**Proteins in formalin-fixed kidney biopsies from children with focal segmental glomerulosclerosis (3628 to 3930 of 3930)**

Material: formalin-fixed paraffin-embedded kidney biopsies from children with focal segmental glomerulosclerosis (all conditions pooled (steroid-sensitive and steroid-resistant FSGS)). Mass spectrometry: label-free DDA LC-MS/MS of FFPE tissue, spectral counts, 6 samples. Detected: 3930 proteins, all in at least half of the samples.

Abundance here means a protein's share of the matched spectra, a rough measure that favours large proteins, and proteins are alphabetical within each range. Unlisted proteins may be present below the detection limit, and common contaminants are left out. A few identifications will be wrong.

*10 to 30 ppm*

| gene name | protein name |
| --- | --- |
| AAMDC | Mth938 domain-containing protein |
| ABCF2 | ATP-binding cassette sub-family F member 2 |
| ABI2 | Abl interactor 2 |
| ACACA | Acetyl-CoA carboxylase 1 |
| ACTL6A | Actin-like protein 6A |
| ADISSP | Adipose-secreted signaling protein |
| AFG1L | AFG1-like ATPase |
| AKAP9 | A-kinase anchor protein 9 |
| ALG11 | GDP-Man:Man(3)GlcNAc(2)-PP-Dol alpha-1,2-mannosyltransferase |
| ALG3 | Dol-P-Man:Man(5)GlcNAc(2)-PP-Dol alpha-1,3-mannosyltransferase |
| ALS2 | Alsin |
| ANAPC1 | Anaphase-promoting complex subunit 1 |
| ANKRD13D | Ankyrin repeat domain-containing protein 13D |
| ANKS1A | Ankyrin repeat and SAM domain-containing protein 1A |
| ANKS4B | Ankyrin repeat and SAM domain-containing protein 4B |
| ANKZF1 | tRNA endonuclease ANKZF1 |
| AP3M2 | AP-3 complex subunit mu-2 |
| AP5B1 | AP-5 complex subunit beta-1 |
| ARAF | Serine/threonine-protein kinase A-Raf |
| ARFGEF3 | Brefeldin A-inhibited guanine nucleotide-exchange protein 3 |
| ARHGAP24 | Rho GTPase-activating protein 24 |
| ARHGEF17 | Rho guanine nucleotide exchange factor 17 |
| ARHGEF2 | Rho guanine nucleotide exchange factor 2 |
| ARHGEF40 | Rho guanine nucleotide exchange factor 40 |
| ARL8A | ADP-ribosylation factor-like protein 8A |
| ASCC3 | Activating signal cointegrator 1 complex subunit 3 |
| ASXL3 | Putative Polycomb group protein ASXL3 |
| ATG4B | Cysteine protease ATG4B |
| ATP2C1 | Calcium-transporting ATPase type 2C member 1 |
| ATP6AP2 | Renin receptor |
| ATXN2 | Ataxin-2 |
| BAZ1B | Tyrosine-protein kinase BAZ1B |
| BCCIP | BRCA2 and CDKN1A-interacting protein |
| BLOC1S4 | Biogenesis of lysosome-related organelles complex 1 subunit 4 |
| BMP2K | BMP-2-inducible protein kinase |
| BOP1 | Ribosome biogenesis protein BOP1 |
| C11orf52 | Uncharacterized protein C11orf52 |
| C11orf68 | UPF0696 protein C11orf68 |
| C1R | Complement C1r subcomponent |
| CACNA2D1 | Voltage-dependent calcium channel subunit alpha-2/delta-1 |
| CAVIN3 | Caveolae-associated protein 3 |
| CCDC9 | Coiled-coil domain-containing protein 9 |
| CD109 | CD109 antigen |
| CD2BP2 | CD2 antigen cytoplasmic tail-binding protein 2 |
| CDC42EP4 | Cdc42 effector protein 4 |
| CDH5 | Cadherin-5 |
| CDK5 | Cyclin-dependent kinase 5 |
| CELF1 | CUGBP Elav-like family member 1 |
| CETN2 | Centrin-2 |
| CFAP20 | Cilia- and flagella-associated protein 20 |
| CHCHD4 | Mitochondrial intermembrane space import and assembly protein 40 |
| CHMP6 | Charged multivesicular body protein 6 |
| CHST13 | Carbohydrate sulfotransferase 13 |
| CIB1 | Calcium and integrin-binding protein 1 |
| CLCNKA | Chloride channel protein ClC-Ka |
| CLDN3 | Claudin-3 |
| CLEC11A | C-type lectin domain family 11 member A |
| CLN5 | Bis(monoacylglycero)phosphate synthase CLN5 |
| CNBP | CCHC-type zinc finger nucleic acid binding protein |
| CNNM3 | Metal transporter CNNM3 |
| CNOT3 | CCR4-NOT transcription complex subunit 3 |
| COBL | Protein cordon-bleu |
| COL5A1 | Collagen alpha-1(V) chain |
| COMMD1 | COMM domain-containing protein 1 |
| COPG2 | Coatomer subunit gamma-2 |
| CORO2B | Coronin-2B |
| CPSF2 | Cleavage and polyadenylation specificity factor subunit 2 |
| CRELD1 | Protein disulfide isomerase CRELD1 |
| CRYBG1 | Beta/gamma crystallin domain-containing protein 1 |
| CYBB | NADPH oxidase 2 |
| CYP51A1 | Lanosterol 14-alpha demethylase |
| DCAF1 | DDB1- and CUL4-associated factor 1 |
| DCDC2 | Doublecortin domain-containing protein 2 |
| DCLK1 | Serine/threonine-protein kinase DCLK1 |
| DDX28 | Probable ATP-dependent RNA helicase DDX28 |
| DDX50 | ATP-dependent RNA helicase DDX50 |
| DNM3 | Dynamin-3 |
| DOCK8 | Dedicator of cytokinesis protein 8 |
| ECM1 | Extracellular matrix protein 1 |
| EIF4G3 | Eukaryotic translation initiation factor 4 gamma 3 |
| ENTPD1 | Ectonucleoside triphosphate diphosphohydrolase 1 |
| EP300 | Histone acetyltransferase p300 |
| EPN2 | Epsin-2 |
| ERBB2 | Receptor tyrosine-protein kinase erbB-2 |
| ERCC3 | General transcription and DNA repair factor IIH helicase/translocase subunit XPB |
| ESAM | Endothelial cell-selective adhesion molecule |
| EVA1B | Protein eva-1 homolog B |
| EVL | Ena/VASP-like protein |
| F12 | Coagulation factor XII |
| FAM114A2 | Protein FAM114A2 |
| FARP2 | FERM, ARHGEF and pleckstrin domain-containing protein 2 |
| FBXL8 | F-box/LRR-repeat protein 8 |
| FBXO7 | F-box only protein 7 |
| FGD5 | FYVE, RhoGEF and PH domain-containing protein 5 |
| FHL3 | Four and a half LIM domains protein 3 |
| FKBP11 | Peptidyl-prolyl cis-trans isomerase FKBP11 |
| FMC1 | Protein FMC1 homolog |
| FMO3 | Flavin-containing monooxygenase 3 |
| FNBP1L | Formin-binding protein 1-like |
| FRZB | Secreted frizzled-related protein 3 |
| GALNT10 | Polypeptide N-acetylgalactosaminyltransferase 10 |
| GCLM | Glutamate--cysteine ligase regulatory subunit |
| GLUD2 | Glutamate dehydrogenase 2, mitochondrial |
| GNG10 | Guanine nucleotide-binding protein G(I)/G(S)/G(O) subunit gamma-10 |
| GOLM1 | Golgi membrane protein 1 |
| GPAA1 | GPI-anchor transamidase component GPAA1 |
| GPC6 | Glypican-6 |
| GRB7 | Growth factor receptor-bound protein 7 |
| GTF2F2 | General transcription factor IIF subunit 2 |
| GTF3C5 | General transcription factor 3C polypeptide 5 |
| HBS1L | HBS1-like protein |
| HCCS | Holocytochrome c-type synthase |
| HDDC3 | Guanosine-3',5'-bis(diphosphate) 3'-pyrophosphohydrolase MESH1 |
| HECTD1 | E3 ubiquitin-protein ligase HECTD1 |
| HEXIM1 | Protein HEXIM1 |
| HIVEP3 | Transcription factor HIVEP3 |
| HNF1A | Hepatocyte nuclear factor 1-alpha |
| HSBP1 | Heat shock factor-binding protein 1 |
| HSPB8 | Heat shock protein beta-8 |
| HYDIN | Hydrocephalus-inducing protein homolog |
| IGHV4-34 | Immunoglobulin heavy variable 4-34 |
| IMPACT | Protein IMPACT |
| INPPL1 | Phosphatidylinositol 3,4,5-trisphosphate 5-phosphatase 2 |
| KIAA0319L | Dyslexia-associated protein KIAA0319-like protein |
| KIF12 | Kinesin-like protein KIF12 |
| KIF13A | Kinesin-like protein KIF13A |
| KIF20B | Kinesin-like protein KIF20B |
| KIF21A | Kinesin-like protein KIF21A |
| KIFAP3 | Kinesin-associated protein 3 |
| KLHL22 | Kelch-like protein 22 |
| LARP4B | La-related protein 4B |
| LEO1 | RNA polymerase-associated protein LEO1 |
| LPCAT2 | Lysophosphatidylcholine acyltransferase 2 |
| LRRC8A | Volume-regulated anion channel subunit LRRC8A |
| LUC7L | Putative RNA-binding protein Luc7-like 1 |
| LUZP1 | Leucine zipper protein 1 |
| MAN1C1 | Mannosyl-oligosaccharide 1,2-alpha-mannosidase IC |
| MAP2K3 | Dual specificity mitogen-activated protein kinase kinase 3 |
| MAPK9 | Mitogen-activated protein kinase 9 |
| MAPKAPK2 | MAP kinase-activated protein kinase 2 |
| MARK2 | Serine/threonine-protein kinase MARK2 |
| MBLAC2 | Acyl-coenzyme A thioesterase MBLAC2 |
| MCM2 | DNA replication licensing factor MCM2 |
| MCM4 | DNA replication licensing factor MCM4 |
| MDN1 | Midasin |
| METTL13 | eEF1A lysine and N-terminal methyltransferase |
| METTL16 | RNA N(6)-adenosine-methyltransferase METTL16 |
| METTL3 | N(6)-adenosine-methyltransferase catalytic subunit METTL3 |
| MFN1 | Mitofusin-1 |
| MGAT1 | Alpha-1,3-mannosyl-glycoprotein 2-beta-N-acetylglucosaminyltransferase |
| MGAT2 | Alpha-1,6-mannosyl-glycoprotein 2-beta-N-acetylglucosaminyltransferase |
| MINDY1 | Ubiquitin carboxyl-terminal hydrolase MINDY-1 |
| MKRN2 | E3 ubiquitin-protein ligase makorin-2 |
| MLH1 | DNA mismatch repair protein Mlh1 |
| MNDA | Myeloid cell nuclear differentiation antigen |
| MOB2 | MOB kinase activator 2 |
| MPG | DNA-3-methyladenine glycosylase |
| MRM3 | rRNA methyltransferase 3, mitochondrial |
| MRPL18 | Large ribosomal subunit protein uL18m |
| MRPL27 | Large ribosomal subunit protein bL27m |
| MRPS12 | Small ribosomal subunit protein uS12m |
| MSH6 | DNA mismatch repair protein Msh6 |
| MTFMT | Methionyl-tRNA formyltransferase, mitochondrial |
| MTG1 | Mitochondrial ribosome-associated GTPase 1 |
| MTPAP | Poly(A) RNA polymerase, mitochondrial |
| MTSS1 | Protein MTSS 1 |
| MYL6B | Myosin light chain 6B |
| MYO1F | Unconventional myosin-If |
| NAAA | N-acylethanolamine-hydrolyzing acid amidase |
| NDRG2 | Protein NDRG2 |
| NDUFC1 | NADH dehydrogenase [ubiquinone] 1 subunit C1, mitochondrial |
| NEB | Nebulin |
| NFIC | Nuclear factor 1 C-type |
| NIBAN1 | Protein Niban 1 |
| NRIP2 | Nuclear receptor-interacting protein 2 |
| NT5DC1 | 5'-nucleotidase domain-containing protein 1 |
| NUDC | Nuclear migration protein nudC |
| NUDCD2 | NudC domain-containing protein 2 |
| NUDT8 | Mitochondrial coenzyme A diphosphatase NUDT8 |
| NUP107 | Nuclear pore complex protein Nup107 |
| NUP210L | Nuclear pore membrane glycoprotein 210-like |
| NUP35 | Nucleoporin NUP35 |
| NUP37 | Nucleoporin Nup37 |
| NUP62 | Nuclear pore glycoprotein p62 |
| OTUD6B | Deubiquitinase OTUD6B |
| PAPOLA | Poly(A) polymerase alpha |
| PARP14 | Protein mono-ADP-ribosyltransferase PARP14 |
| PDF | Peptide deformylase, mitochondrial |
| PDS5A | Sister chromatid cohesion protein PDS5 homolog A |
| PDZK1IP1 | PDZK1-interacting protein 1 |
| PFDN4 | Prefoldin subunit 4 |
| PGS1 | CDP-diacylglycerol--glycerol-3-phosphate 3-phosphatidyltransferase, mitochondrial |
| PHLDB2 | Pleckstrin homology-like domain family B member 2 |
| PIK3C3 | Phosphatidylinositol 3-kinase catalytic subunit type 3 |
| PIR | Pirin |
| PISD | Phosphatidylserine decarboxylase proenzyme, mitochondrial |
| PLOD2 | Procollagen-lysine,2-oxoglutarate 5-dioxygenase 2 |
| POLG | DNA polymerase subunit gamma-1 |
| PPIP5K2 | Inositol hexakisphosphate and diphosphoinositol-pentakisphosphate kinase 2 |
| PPM1H | Protein phosphatase 1H |
| PPP6R1 | Serine/threonine-protein phosphatase 6 regulatory subunit 1 |
| PPP6R3 | Serine/threonine-protein phosphatase 6 regulatory subunit 3 |
| PRKCZ | Protein kinase C zeta type |
| PROC | Vitamin K-dependent protein C |
| PROS1 | Vitamin K-dependent protein S |
| PRRC1 | Protein PRRC1 |
| PRRC2C | Protein PRRC2C |
| PSMD10 | 26S proteasome non-ATPase regulatory subunit 10 |
| PTPRG | Receptor-type tyrosine-protein phosphatase gamma |
| PTPRK | Receptor-type tyrosine-protein phosphatase kappa |
| PTPRM | Receptor-type tyrosine-protein phosphatase mu |
| PTRH2 | Peptidyl-tRNA hydrolase 2, mitochondrial |
| PTRHD1 | Putative peptidyl-tRNA hydrolase PTRHD1 |
| PUDP | Pseudouridine-5'-phosphatase |
| PWP2 | Periodic tryptophan protein 2 homolog |
| PXK | PX domain-containing protein kinase-like protein |
| PYROXD2 | Pyridine nucleotide-disulfide oxidoreductase domain-containing protein 2 |
| RAB31 | Ras-related protein Rab-31 |
| RAB3IL1 | Guanine nucleotide exchange factor for Rab-3A |
| RAC2 | Ras-related C3 botulinum toxin substrate 2 |
| RBM27 | RNA-binding protein 27 |
| RCC1L | RCC1-like G exchanging factor-like protein |
| RFC4 | Replication factor C subunit 4 |
| RIMOC1 | RAB7A-interacting MON1-CCZ1 complex subunit 1 |
| RNF40 | E3 ubiquitin-protein ligase BRE1B |
| ROS1 | Proto-oncogene tyrosine-protein kinase ROS |
| RPL7L1 | Ribosomal protein uL30-like |
| RPRD1A | Regulation of nuclear pre-mRNA domain-containing protein 1A |
| RPTOR | Regulatory-associated protein of mTOR |
| RSF1 | Remodeling and spacing factor 1 |
| RWDD1 | RWD domain-containing protein 1 |
| SCYL1 | N-terminal kinase-like protein |
| SCYL3 | Protein-associating with the carboxyl-terminal domain of ezrin |
| SEC61A1 | Protein transport protein Sec61 subunit alpha isoform 1 |
| SEPTIN8 | Septin-8 |
| SERAC1 | Protein SERAC1 |
| SERPINF2 | Alpha-2-antiplasmin |
| SFXN4 | Sideroflexin-4 |
| SIPA1L1 | Signal-induced proliferation-associated 1-like protein 1 |
| SLC12A7 | Solute carrier family 12 member 7 |
| SLC16A2 | Monocarboxylate transporter 8 |
| SLC25A51 | Mitochondrial nicotinamide adenine dinucleotide transporter SLC25A51 |
| SLC30A7 | Zinc transporter 7 |
| SLC33A1 | Acetyl-coenzyme A transporter 1 |
| SLC34A1 | Sodium-dependent phosphate transport protein 2A |
| SLTM | SAFB-like transcription modulator |
| SMIM1 | Small integral membrane protein 1 |
| SNAP29 | Synaptosomal-associated protein 29 |
| SNRPC | U1 small nuclear ribonucleoprotein C |
| SNX14 | Sorting nexin-14 |
| SNX15 | Sorting nexin-15 |
| SOAT1 | Sterol O-acyltransferase 1 |
| SORCS3 | VPS10 domain-containing receptor SorCS3 |
| SPCS3 | Signal peptidase complex subunit 3 |
| SRA1 | Steroid receptor RNA activator 1 |
| SRR | Serine racemase |
| ST18 | Suppression of tumorigenicity 18 protein |
| STAMBP | STAM-binding protein |
| STARD10 | START domain-containing protein 10 |
| STK4 | Serine/threonine-protein kinase 4 |
| STX6 | Syntaxin-6 |
| SUPT5H | Transcription elongation factor SPT5 |
| SYAP1 | Synapse-associated protein 1 |
| TAMM41 | Phosphatidate cytidylyltransferase, mitochondrial |
| TAOK2 | Serine/threonine-protein kinase TAO2 |
| TARS3 | Threonine--tRNA ligase 2, cytoplasmic |
| TATDN3 | Deoxyribonuclease TATDN3 |
| TBC1D10B | TBC1 domain family member 10B |
| TBL1XR1 | F-box-like/WD repeat-containing protein TBL1XR1 |
| TCOF1 | Treacle protein |
| TEFM | Transcription elongation factor, mitochondrial |
| TIMP3 | Metalloproteinase inhibitor 3 |
| TJP3 | Tight junction protein ZO-3 |
| TMEM143 | Transmembrane protein 143 |
| TMEM177 | Transmembrane protein 177 |
| TNPO3 | Transportin-3 |
| TOMM6 | Mitochondrial import receptor subunit TOM6 homolog |
| TRAPPC6B | Trafficking protein particle complex subunit 6B |
| TRIM14 | Tripartite motif-containing protein 14 |
| TRIR | Telomerase RNA component interacting RNase |
| TSC2 | Tuberin |
| TSC22D4 | TSC22 domain family protein 4 |
| TTC7B | Tetratricopeptide repeat protein 7B |
| TUBGCP6 | Gamma-tubulin complex component 6 |
| UBE2L6 | Ubiquitin/ISG15-conjugating enzyme E2 L6 |
| UPP1 | Uridine phosphorylase 1 |
| URGCP | Up-regulator of cell proliferation |
| UTP14A | U3 small nucleolar RNA-associated protein 14 homolog A |
| VMA22 | Vacuolar ATPase assembly protein VMA22 |
| WDR26 | WD repeat-containing protein 26 |
| WDR3 | WD repeat-containing protein 3 |
| WDR5 | WD repeat-containing protein 5 |
| WLS | Protein wntless homolog |
| XRN1 | 5'-3' exoribonuclease 1 |
| YME1L1 | ATP-dependent zinc metalloprotease YME1L1 |
| YTHDF3 | YTH domain-containing family protein 3 |
| ZC3H11A | Zinc finger CCCH domain-containing protein 11A |
| ZC3HC1 | Zinc finger C3HC-type protein 1 |
| ZFYVE19 | Abscission/NoCut checkpoint regulator |
| ZFYVE21 | Zinc finger FYVE domain-containing protein 21 |
| ZNF185 | Zinc finger protein 185 |
| ZNF438 | Zinc finger protein 438 |
| ZSCAN29 | Zinc finger and SCAN domain-containing protein 29 |